== Heterogeneous nuclear ribonucleoprotein U (Hnrnpu) in Mus musculus (entries 1 to 202 of 606) ==

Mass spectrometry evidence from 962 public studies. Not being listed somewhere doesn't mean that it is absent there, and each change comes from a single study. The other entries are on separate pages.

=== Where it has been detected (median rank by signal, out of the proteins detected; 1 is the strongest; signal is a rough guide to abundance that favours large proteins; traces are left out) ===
• spinal cord stem cell cultures  #10 of 4900 (1 study)
• lymph node T cells  #15 of 7000 (1 study)
• CGR8 cells  #14 of 6000 (1 study)
• E0771 cells  #14 of 6000 (1 study)
• embryo head  #18 of 7400 (1 study)
• KP-1 cells  #15 of 3600 (1 study)
• forebrain excitatory neurons  #17 of 4700 (1 study)
• MH22a cells  #20 of 6300 (1 study)
• Th2 cells  #22 of 7200 (2 studies, 19 to 26)
• B cells  #21 of 6000 (3 studies, 11 to 29)
• induced regulatory T cells  #17 of 3800 (1 study)
• mIMCD-3 cells  #20 of 5100 (2 studies, 13 to 27)
• retinal progenitor cells  #20 of 4700 (1 study)
• inhibitory forebrain neurons  #18 of 3800 (1 study)
• spleen B cells  #24 of 5900 (2 studies, 17 to 31)
• spinal cord neural stem cells  #23 of 5400 (1 study)
• thymus  #28 of 7800 (3 studies, 16 to 49)
• preMegE bone marrow progenitors  #21 of 4200 (1 study)
• IMG microglial cells  #28 of 7700 (2 studies, 16 to 41)
• activated B cells  #31 of 7800 (2 studies, 24 to 38)
• Hoxb8-FL cells  #18 of 2600 (1 study)
• spermatogonia  #28 of 5900 (2 studies, 16 to 41)
• LSK hematopoietic stem and progenitor cells  #15 of 1500 (1 study)
• CD4+ T cells  #30 of 6100 (9 studies, middle half 25 to 51)
• somites  #35 of 7500 (1 study)
• preCFU-E bone marrow progenitors  #27 of 4400 (1 study)
• B16-F10 cells  #36 of 7400 (1 study)
• colon epithelium (Mus musculus with Citrobacter rodentium)  #34 of 6300 (1 study)
• cardiac outflow tract  #34 of 6200 (1 study)
• Th17 cells  #30 of 4600 (2 studies, 20 to 39)
• anterior presomitic mesoderm  #38 of 7500 (1 study)
• posterior presomitic mesoderm  #38 of 7400 (1 study)
• naive CD8+ T cells  #30 of 4700 (2 studies, 26 to 35)
• cortical GFP-negative cells  #28 of 3900 (2 studies, 20 to 36)
• kidney medullary cells  #29 of 4200 (1 study)
• ML-1 cells  #38 of 7000 (1 study)
• lineage-negative bone marrow cells  #29 of 4000 (1 study)
• neocortex  #34 of 5100 (1 study)
• cortical neurons (Mus musculus with West Nile virus)  #33 of 4800 (1 study)
• Neuro-2a cells  #34 of 5200 (4 studies, 18 to 120)
• bone marrow inflammatory monocytes  #40 of 6700 (1 study)
• bone marrow pro/pre-B cells  #32 of 4200 (1 study)
• hematopoietic stem cells  #20 of 1500 (3 studies, 19 to 65)
• liver endothelial cells  #33 of 4100 (1 study)
• blood progenitor cells  #47 of 8300 (1 study)
• T cells  #37 of 5100 (4 studies, 20 to 66)
• round spermatids  #42 of 6100 (2 studies, 39 to 45)
• lung tumor  #38 of 5000 (2 studies, 29 to 48)
• head  #42 of 5800 (1 study)
• orthotopic ovarian tumor  #17 of 930 (1 study)
• CD8+ T cells  #46 of 6500 (15 studies, middle half 32 to 88)
• cytotoxic T cells  #47 of 6600 (5 studies, 40 to 60)
• cortical neurons  #41 of 4900 (9 studies, middle half 36 to 130)
• T-cell blasts  #38 of 4100 (1 study)
• MEF cells  #44 of 5100 (1 study)
• spermatocytes  #52 of 7000 (1 study)
• splenic CD4+ T cells  #26 of 1700 (1 study)
• activated splenocytes  #45 of 5000 (1 study)
• muscle stem cells  #48 of 5900 (2 studies, 40 to 57)
• bone marrow monocytes  #41 of 4100 (1 study)
• hepatoma cells  #62 of 8600 (1 study)
• tenocytes  #53 of 6200 (1 study)
• γδT17 cells  #53 of 6100 (1 study)
• EpH4 cells  #29 of 1800 (1 study)
• tail tendon  #33 of 2300 (1 study)
• CLU177 cells  #44 of 4100 (1 study)
• splenic marginal zone B cells  #49 of 4900 (1 study)
• spinal cord macrophages  #64 of 8400 (1 study)
• Y1 cells  #41 of 3400 (1 study)
• LLC cells  #52 of 5500 (1 study)
• NSC-34 cells  #56 of 6300 (1 study)
• marginal zone B cells  #50 of 4900 (1 study)
• gastruloids  #51 of 5000 (1 study)
• AML cells  #54 of 5600 (1 study)
• fibroblasts  #58 of 6400 (2 studies, 48 to 69)
• liver sinusoidal endothelial cells  #60 of 6500 (1 study)
• leukemia stem cells  #58 of 6100 (2 studies, 55 to 62)
• cancer-associated fibroblasts  #57 of 5500 (1 study)
• blood basophils  #47 of 3700 (1 study)
• glomerular endothelial cells  #49 of 4000 (1 study)
• cortical projection neurons  #30 of 1400 (1 study)
• naive CD4+ T cells  #48 of 3500 (4 studies, 27 to 81)
• fetal liver HSPCs  #50 of 3800 (1 study)
• N9 microglia  #65 of 6300 (1 study)
• Ba/F3 cells  #61 of 4900 (3 studies, 32 to 82)
• BMA3.1A7 cells  #65 of 5500 (1 study)
• embryonic stem cells  #62 of 4900 (26 studies, middle half 36 to 120)
• muscle satellite cells  #46 of 2700 (1 study)
• osteoclasts  #52 of 3400 (1 study)
• KPK cells  #54 of 3700 (1 study)
• dentate gyrus granule cell layer  #55 of 3700 (1 study)
• Hoxb8 progenitor cells  #62 of 4800 (1 study)
• spleen  #71 of 6100 (13 studies, middle half 56 to 87)
• neural stem cells  #54 of 3600 (4 studies, 16 to 200)
• calvaria  #62 of 4600 (1 study)
• MutuDC cells  #74 of 6400 (1 study)
• B16 cells  #69 of 5600 (1 study)
• alveolar type 2 cells  #57 of 3700 (1 study)
• cortical thymic epithelial cells  #51 of 2900 (1 study)
• activated CD4+ T cells  #64 of 4600 (2 studies, 64 to 65)
• neural retina  #76 of 6200 (2 studies, 69 to 83)
• rod photoreceptors  #32 of 1100 (1 study)
• intestinal organoids  #67 of 4600 (3 studies, 49 to 100)
• neural progenitor cells  #49 of 2400 (3 studies, 48 to 52)
• primary myoblasts  #72 of 5000 (2 studies, 33 to 110)
• forearm bone  #81 of 6400 (1 study)
• mesangial cells  #61 of 3500 (1 study)
• cardiac endothelial cells  #48 of 2100 (1 study)
• RAW264.7 cells  #65 of 3800 (6 studies, 42 to 95)
• LM3 cells  #80 of 5800 (1 study)
• bEnd.3 cells  #78 of 5300 (2 studies, 64 to 91)
• ovary  #88 of 6900 (2 studies, 83 to 94)
• blastocyst  #70 of 4200 (5 studies, 30 to 120)
• CT26 cells  #51 of 2100 (1 study)
• kidney glomerulus  #110 of 8800 (1 study)
• pelvis  #91 of 6100 (1 study)
• neuroblastoma tumor  #110 of 8200 (2 studies, 86 to 130)
• intestinal crypts  #72 of 3800 (2 studies, 55 to 90)
• pre-B cells  #67 of 3000 (2 studies, 25 to 110)
• colon crypt stem cells  #49 of 1600 (1 study)
• C2C12 cells  #96 of 6100 (2 studies, 88 to 100)
• J774A.1 cells  #71 of 3200 (2 studies, 22 to 120)
• spleen T cells  #75 of 3300 (1 study)
• pluripotent stem cells  #110 of 7000 (1 study)
• natural killer cells  #88 of 4600 (2 studies, 56 to 120)
• colon epithelial cells  #90 of 4700 (5 studies, 48 to 110)
• dendritic cells  #31 of 560 (1 study)
• primary neurons  #94 of 5000 (2 studies, 73 to 110)
• NIH-3T3 cells  #86 of 4300 (9 studies, middle half 64 to 120)
• testis  #95 of 5200 (9 studies, middle half 78 to 190)
• macrophages  #99 of 5500 (2 studies, 63 to 140)
• retina  #74 of 3000 (16 studies, middle half 52 to 80)
• intestinal epithelial cells  #120 of 7300 (1 study)
• hematopoietic progenitor cells  #110 of 6600 (1 study)
• NCU10K cells  #82 of 3600 (1 study)
• lung adenocarcinoma cells  #100 of 5500 (1 study)
• cone photoreceptors  #46 of 1100 (1 study)
• peritoneal exudate cells  #95 of 4700 (1 study)
• embryonic cerebral cortex  #110 of 6200 (2 studies, 78 to 140)
• microglia  #110 of 5600 (10 studies, middle half 87 to 130)
• cerebral microvessels  #69 of 2300 (1 study)
• lung fibroblasts  #120 of 7100 (1 study)
• pancreatic islets  #110 of 5500 (7 studies, 11 to 250)
• RIL-175 cells  #67 of 1900 (1 study)
• skin fibroblasts  #110 of 5400 (1 study)
• mast cells  #130 of 6600 (1 study)
• gastric epithelial cells  #100 of 4400 (1 study)
• kidney abscess (Mus musculus with Staphylococcus aureus)  #73 of 2100 (1 study)
• immortalized bone marrow-derived macrophages  #110 of 4400 (5 studies, 32 to 130)
• lung tumor-derived cells  #68 of 1800 (1 study)
• lymph node fibroblastic reticular cells  #84 of 2800 (1 study)
• distal colon  #120 of 6000 (1 study)
• sublingual gland  #100 of 3900 (1 study)
• podocytes  #120 of 5500 (2 studies, 66 to 170)
• MIN6 cells  #120 of 5600 (2 studies, 110 to 130)
• dorsal root ganglion macrophages  #70 of 1900 (1 study)
• iKras PDAC cells  #120 of 5100 (1 study)
• bone marrow neutrophils  #100 of 3700 (4 studies, 75 to 500)
• colon absorptive progenitor cells  #67 of 1600 (1 study)
• abscess interface (Mus musculus with Staphylococcus aureus)  #78 of 2200 (1 study)
• Pfa1 embryonic fibroblasts  #73 of 1900 (1 study)
• lens  #94 of 3100 (2 studies, 46 to 140)
• small intestine epithelium  #110 of 4200 (2 studies, 92 to 130)
• reprogrammed hepatocytes  #110 of 3800 (1 study)
• Pfa1 cells  #110 of 4100 (1 study)
• alveolar macrophages  #110 of 4000 (1 study)
• embryonic fibroblasts  #120 of 4800 (26 studies, middle half 79 to 170)
• pancreatic cancer cells  #150 of 7100 (1 study)
• cecum  #120 of 4200 (1 study)
• mammary tumor cells  #96 of 2800 (2 studies, 58 to 130)
• proximal colon  #140 of 5900 (1 study)
• AML12 cells  #120 of 4100 (3 studies, 30 to 120)
• small cell lung cancer cells  #140 of 5700 (1 study)
• glomeruli  #180 of 9700 (1 study)
• brain endothelial cells  #100 of 3100 (7 studies, 64 to 180)
• cerebellum  #110 of 3400 (13 studies, middle half 96 to 120)
• back skin  #120 of 3600 (1 study)
• paw skin  #160 of 6900 (2 studies, 120 to 200)
• olfactory bulb  #120 of 3600 (3 studies, 74 to 150)
• 3T3-L1 adipocytes  #110 of 3000 (1 study)
• pulmonary artery smooth muscle cells  #93 of 2200 (1 study)
• colon secretory progenitor cells  #67 of 1100 (1 study)
• immortalized macrophages  #120 of 3400 (2 studies, 100 to 140)
• suprachiasmatic nucleus  #78 of 1500 (1 study)
• colon enterocytes  #78 of 1500 (1 study)
• activated T cells  #96 of 2300 (1 study)
• pancreatic epithelial cells  #150 of 5400 (1 study)
• Hepa 1-6 cells  #160 of 6100 (2 studies, 86 to 240)
• dorsal root ganglion  #190 of 7900 (3 studies, 160 to 390)
• blood myeloid cells  #170 of 6000 (1 study)
• MC3T3 cells  #47 of 480 (1 study)
• bone marrow  #110 of 2600 (5 studies, 85 to 180)
• Paneth cells  #150 of 4600 (1 study)
• Hoxb8-derived neutrophils  #140 of 3900 (1 study)
• Paneth cells (Mus musculus with Salmonella enterica)  #150 of 4600 (1 study)
• glomerulus  #150 of 4200 (5 studies, 74 to 210)
• bone marrow-derived macrophages  #140 of 3600 (13 studies, middle half 86 to 200)
• cortical astrocytes  #140 of 3900 (2 studies, 110 to 180)
• lung neutrophils  #150 of 4000 (2 studies, 76 to 220)
• astrocytes  #190 of 6800 (2 studies, 180 to 210)
• monocytic MDSCs  #100 of 1900 (1 study)
• submandibular gland  #150 of 3900 (1 study)